# golgi-associated, gamma adaptin ear containing, ARF binding protein 1 (GGA1) in Equus caballus [ENSECAP00000011602]

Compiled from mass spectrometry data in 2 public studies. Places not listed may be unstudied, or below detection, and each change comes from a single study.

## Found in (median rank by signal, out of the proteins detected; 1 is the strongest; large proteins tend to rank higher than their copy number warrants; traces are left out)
- endometrium | no. 1300 of 2000 (1 study)
- right atrium | no. 2300 of 4800 (1 study)
- left atrium | no. 2300 of 4500 (1 study)
- right ventricle | no. 2500 of 4600 (1 study)
- left ventricle | no. 2600 of 4500 (1 study)